# tpiA – Triosephosphate isomerase in Staphylococcus aureus [Q2G030]

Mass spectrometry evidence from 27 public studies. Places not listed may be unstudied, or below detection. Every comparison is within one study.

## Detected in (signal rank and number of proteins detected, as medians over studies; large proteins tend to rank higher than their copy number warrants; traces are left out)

• cultured cells [no. 92 of 1300 (22 studies, middle half 46 to 120)]

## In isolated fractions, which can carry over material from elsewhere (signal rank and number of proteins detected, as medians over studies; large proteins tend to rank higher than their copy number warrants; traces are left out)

• cultured cells, cell surface [no. 39 of 510 (1 study)]
• cultured cells, cytoplasm [no. 58 of 730 (1 study)]
• cultured cells, culture medium [no. 85 of 590 (3 studies, 81 to 120)]
• cultured cells, insoluble fraction [no. 170 of 600 (1 study)]

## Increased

• secreted proteins from Staphylococcus aureus USA300 LAC cultures grown in TSB | 16 h vs 3 h of growth | 1.5× (n=4)

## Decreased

• S. aureus Newman cultured in TSB | crizotinib (0.5x MIC, 1 h) vs untreated | 2.2× (n=3)
• S. aureus Newman cultured in TSB | crizotinib (0.5x MIC, 2 h) vs untreated | 1.8× (n=3)
• Staphylococcus aureus JE2 (MRSA) cultures grown on agar | growth on bovine serum vs growth on BHI | 2.4× (n=5)
• Staphylococcus aureus JE2 (MRSA) cultures grown on agar | growth in milk vs growth on BHI | 8.2× (n=5)
• Staphylococcus aureus JE2 (MRSA) cultures grown on agar | growth in milk vs growth on bovine serum | 3.1× (n=5)